IGFBP6 (Insulin-like growth factor-binding protein 6), Bos taurus

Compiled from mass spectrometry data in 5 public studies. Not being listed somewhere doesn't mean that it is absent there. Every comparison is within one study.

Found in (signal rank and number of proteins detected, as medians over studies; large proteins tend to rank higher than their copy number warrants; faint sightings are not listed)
• vitreous humor — no. 110 of 1200 (1 study)
• blood serum — no. 200 of 400 (1 study)
• myoblasts — no. 900 of 4800 (1 study)

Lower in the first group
• culture medium of knee articular cartilage explants from 1-2-week-old calves; TNFα/IL-6/sIL-6R cytokines vs untreated: 2.4-fold (n=3)
• culture medium of knee articular cartilage explants from 1-2-week-old calves; dexamethasone vs untreated: 1.5-fold (n=3)
• small extracellular vesicles isolated by ultracentrifugation from foetal bovine serum; heat inactivation after EV depletion vs no heat inactivation: 2.9-fold (n=3)
• small extracellular vesicles isolated by ultracentrifugation from foetal bovine serum; heat inactivation after EV depletion vs heat inactivation before EV depletion: 2-fold (n=3)
• primary bovine myoblast lines derived from skeletal muscle and expanded in culture; conventional differentiation medium vs undifferentiated myoblasts in myoblast medium: 1.9-fold (n=2)